# Macaca mulatta DPP7 Dipeptidyl peptidase 2 [H9EXB4]

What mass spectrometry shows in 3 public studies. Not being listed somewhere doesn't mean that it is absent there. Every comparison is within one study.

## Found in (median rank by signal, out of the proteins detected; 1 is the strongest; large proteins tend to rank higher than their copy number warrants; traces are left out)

  seminal plasma | rank 230 of 1600 (1 study)
  thyroid gland | rank 990 of 5000 (1 study)
  cerebrospinal fluid | rank 390 of 750 (1 study)
  adrenal gland | rank 1700 of 7100 (1 study)
  pituitary gland | rank 1800 of 7200 (1 study)
  ovary | rank 2100 of 4400 (1 study)
  kidney | rank 2900 of 5900 (1 study)
  spleen | rank 3700 of 6400 (1 study)
  stomach | rank 3800 of 6600 (1 study)
  thymus | rank 4200 of 6800 (1 study)
  superior temporal gyrus | rank 4000 of 6000 (1 study)
  frontal pole | rank 4000 of 6000 (1 study)